Beta carbonic anhydrase 5, chloroplastic (BCA5), Arabidopsis thaliana

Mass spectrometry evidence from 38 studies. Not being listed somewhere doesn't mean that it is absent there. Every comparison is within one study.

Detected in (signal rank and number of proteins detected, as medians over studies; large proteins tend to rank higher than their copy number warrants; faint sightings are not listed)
root; rank 1100 of 6600 (5 studies, 800 to 2400)
rosette; rank 1000 of 3100 (4 studies, 610 to 1800)
leaf epidermis; rank 1200 of 3700 (1 study)
seedling; rank 1400 of 4800 (14 studies, middle half 1200 to 1900)
shoot; rank 1600 of 4400 (5 studies, 620 to 2500)
leaf epidermis (Arabidopsis thaliana with Fusarium graminearum); rank 1500 of 3600 (1 study)
leaf; rank 1800 of 3100 (5 studies, 1700 to 2900)
whole plant; rank 2400 of 4600 (4 studies, 1800 to 2600)
seed; rank 4100 of 7800 (1 study)

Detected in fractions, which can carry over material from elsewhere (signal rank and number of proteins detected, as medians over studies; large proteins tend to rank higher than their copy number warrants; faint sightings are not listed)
hypocotyl, cytosol; rank 670 of 2900 (1 study)

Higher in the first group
72 h vs 48 h after imbibition [seeds of Arabidopsis thaliana Col-0]: 2.8× (n=3)
72 h white light vs 0 h (etiolated) [whole seedlings of Arabidopsis thaliana Col-0 grown 3 days in the dark]: 1.8× (n=3)
nitrogen starvation vs control with nitrogen [Arabidopsis thaliana Col-0 plants]: 1.9× (n=4)
nitrogen starvation vs control with nitrogen, in atg5 knockout [Arabidopsis thaliana plants]: 1.7× (n=4)
nitrogen starvation vs control with nitrogen, in atg7 knockout [Arabidopsis thaliana plants]: 1.7× (n=4)
nitrogen starvation vs control with nitrogen, in atg8 nine-gene mutant [Arabidopsis thaliana plants]: 1.7× (n=4)

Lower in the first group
cold (5 °C, 7 days) at low light vs 20 °C at standard light, both with dexamethasone [leaves of hydroponically grown Arabidopsis thaliana plants carrying dexamethasone-inducible HvCKX2 (DEX:CKX)]: 3.3×
pNHP1 line vs wild type [leaves of 28-day-old Arabidopsis thaliana plants]: 2.2× (n=3)
proUBQ10::sfGFP-MfnG (OMY-producing) vs wild type [shoots of 14-day-old Arabidopsis thaliana seedlings grown on MS Gelzan plates]: 1.7× (n=3)
carbon starvation vs control with carbon, in atg8 nine-gene mutant [Arabidopsis thaliana plants]: 1.5× (n=4)

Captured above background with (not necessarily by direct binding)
BIN2-YFP-TurboID vs YFP-YFP-TurboID proximity labeling [transgenic Arabidopsis thaliana seedlings expressing TurboID fusions, grown 16 days on 14N or 15N medium]: 4.3× (n=2)